Protein RecA (recA) in Pseudomonas putida

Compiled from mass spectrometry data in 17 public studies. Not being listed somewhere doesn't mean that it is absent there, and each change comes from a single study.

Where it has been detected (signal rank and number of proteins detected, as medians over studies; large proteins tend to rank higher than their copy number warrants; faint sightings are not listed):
• cultured cells [rank 370 of 2000 (16 studies, middle half 330 to 450)]

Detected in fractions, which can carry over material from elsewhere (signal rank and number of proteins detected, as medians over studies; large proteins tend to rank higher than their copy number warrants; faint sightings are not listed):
• cultured cells, membranes [rank 400 of 2400 (1 study)]

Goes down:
• fleQ deletion vs parent strain — engineered Pseudomonas putida KT2440 strain 2162 cells — 1.7× (n=4)
• 24 h vs 8 h in deepwell plates — Pseudomonas putida KT2440 engineered strain 2595 — 4.1× (n=3)
• 48 h vs 8 h in deepwell plates — Pseudomonas putida KT2440 engineered strain 2595 — 5.6× (n=3)
• 24 h vs 8 h in tubes — Pseudomonas putida KT2440 engineered strain 2595 — 1.6× (n=3)
• 48 h vs 8 h in tubes — Pseudomonas putida KT2440 engineered strain 2595 — 4× (n=3)
• CRISPRi of PP_0812, PP_0815 vs control strain — Pseudomonas putida KT2440 isoprenol-producing CRISPRi strains — 1.8× (n=3)

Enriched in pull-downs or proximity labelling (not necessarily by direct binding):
• PQQ2 probe vs native PQQ — Pseudomonas putida KT2440 cells labeled in situ and enriched on streptavidin — 3.2× (n=4)
• PQQ4 probe vs native PQQ — Pseudomonas putida KT2440 cells labeled in situ and enriched on streptavidin — 2.6× (n=4)